CG9617 – CG9617-PA in Drosophila melanogaster

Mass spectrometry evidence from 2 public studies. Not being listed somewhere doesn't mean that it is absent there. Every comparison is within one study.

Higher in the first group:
• indirect flight muscles of adult Drosophila melanogaster | salm knockdown vs wild type | 1.9× (n=2)

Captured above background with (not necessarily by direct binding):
• streptavidin pull-downs of biotinylated proteins from Drosophila S2 cells | dSTING-MiniTurbo pull-down vs EGFP control | quantified only in STING (n=6)

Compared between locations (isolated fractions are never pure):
• Drosophila melanogaster | jump muscle vs flight muscle | 1.8× higher (n=2)